# At4g30600, AT4g30600/F17I23_60 in Arabidopsis thaliana

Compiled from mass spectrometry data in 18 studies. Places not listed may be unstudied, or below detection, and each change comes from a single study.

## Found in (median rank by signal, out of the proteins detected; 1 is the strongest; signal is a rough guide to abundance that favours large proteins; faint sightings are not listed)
• seed	no. 2200 of 7800 (1 study)
• leaf	no. 1900 of 4300 (1 study)
• leaf epidermis	no. 2000 of 3700 (1 study)
• dry seed	no. 1800 of 2800 (1 study)
• seedling	no. 2900 of 5400 (4 studies, 2000 to 3800)
• root	no. 3300 of 6600 (3 studies, 2900 to 3900)
• leaf epidermis (Arabidopsis thaliana with Fusarium graminearum)	no. 2500 of 3600 (1 study)
• whole plant	no. 4800 of 8400 (2 studies, 4200 to 5500)

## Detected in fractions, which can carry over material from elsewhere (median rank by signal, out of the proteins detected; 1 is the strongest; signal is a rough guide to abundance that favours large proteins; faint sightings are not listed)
• seed, polysomes	no. 1100 of 5300 (1 study)

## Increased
• seedlings of Arabidopsis thaliana Col-0 | 150 mM NaCl for 2 days vs untreated, in Col-0 | 1.5-fold (n=3)

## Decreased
• whole seedlings of Arabidopsis thaliana Col-0 grown 3 days in the dark | 24 h white light vs 0 h (etiolated) | 2.6-fold (n=3)
• whole seedlings of Arabidopsis thaliana Col-0 grown 3 days in the dark | 72 h white light vs 0 h (etiolated) | 5-fold (n=3)
• whole seedlings of Arabidopsis thaliana Col-0 grown 3 days in the dark | 96 h white light vs 0 h (etiolated) | 5.4-fold (n=3)
• Arabidopsis thaliana Col-0 plants | carbon starvation vs control with carbon | quantified only in control (n=4)

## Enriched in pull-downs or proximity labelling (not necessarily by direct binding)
• streptavidin pull-downs from roots of Arabidopsis thaliana seedlings fed biotin | CASP1-TurboID vs cytosolic TurboID | 7.4-fold (n=3)
• streptavidin pull-downs from roots of Arabidopsis thaliana seedlings fed biotin | CASP1-TurboID vs plasma membrane TurboID (SYP122) | 53-fold (n=3)
• streptavidin pull-downs from biotin-treated 7-day-old Arabidopsis thaliana seedlings | GBPL3-TurboID-3HA pull-down vs wild-type control pull-down | 2.3-fold (n=2)
• streptavidin pull-downs of biotinylated proteins from 4-day-old Arabidopsis thaliana seedlings | PNET1-TurboID pull-down vs wild type | quantified only in PNET1-TurboID (n=2)

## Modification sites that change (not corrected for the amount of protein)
• K26 ubiquitination (K-ε-GG) (AT4G30600): 10-day-old Arabidopsis thaliana seedlings | dexamethasone (10 µM, 6 h, VND7 induction) vs mock, in VND7-VP16-GR line | 4.2-fold higher (n=4)